# Sucrose synthase (ZEAMMB73_Zm00001d047253) in Zea mays [A0A1D6P848]

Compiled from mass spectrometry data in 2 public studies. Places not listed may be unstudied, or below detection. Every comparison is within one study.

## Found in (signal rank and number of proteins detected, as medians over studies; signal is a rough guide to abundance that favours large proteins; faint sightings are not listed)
- embryo: rank 58 of 1700 (1 study)
- callus: rank 130 of 1400 (1 study)
- root: rank 3600 of 5200 (1 study)

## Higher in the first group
- callus induced in culture from mature zygotic embryos of maize Tuxpeño VS-535 vs mature zygotic embryos of maize Tuxpeño VS-535 | callus induced from mature embryo (one month) vs mature embryo | 2.5× (n=3)
- roots of greenhouse-grown maize plants inoculated with Andropogon virginicus soil rhizobiota | live vs autoclaved Andropogon inoculum, both under ambient moisture | 2.6× (n=3)

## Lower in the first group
- callus induced in culture from immature zygotic embryos of maize Tuxpeño VS-535 vs immature zygotic embryos of maize Tuxpeño VS-535 | callus induced from immature embryo (one month) vs immature embryo | 1.6× (n=3)
- mature zygotic embryos of maize Tuxpeño VS-535 vs immature zygotic embryos of maize Tuxpeño VS-535 | mature embryo vs immature embryo | 3.5× (n=3)